Drosophila melanogaster ebi F-box-like/WD repeat-containing protein ebi [Q95RJ9]

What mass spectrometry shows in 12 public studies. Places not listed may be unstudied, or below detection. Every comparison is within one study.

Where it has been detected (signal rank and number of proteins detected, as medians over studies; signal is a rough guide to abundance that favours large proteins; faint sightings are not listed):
- preblastoderm embryo extract	no. 1400 of 2500 (1 study)
- larva	no. 2700 of 5100 (2 studies, 2500 to 3000)
- head	no. 2800 of 5300 (3 studies, 1600 to 3000)
- S2R+ cells	no. 2500 of 4200 (1 study)
- prepupa	no. 3500 of 6900 (1 study)
- testis	no. 4000 of 5700 (1 study)

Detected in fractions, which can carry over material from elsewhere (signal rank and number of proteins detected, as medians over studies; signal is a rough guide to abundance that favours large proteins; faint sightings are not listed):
- embryo, nucleus	no. 340 of 3600 (1 study)
- L2-4 cells, cytoplasm	no. 930 of 3300 (1 study)

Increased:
- dissected guts of adult female Drosophila melanogaster | P. entomophila infection (16 h) vs uninfected | 2× (n=5)

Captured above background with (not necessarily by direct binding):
- anti-protein A pull-downs from cryo-milled Drosophila melanogaster embryos | NTAP-Ph pull-down vs mock pull-down | 2.4× (n=3)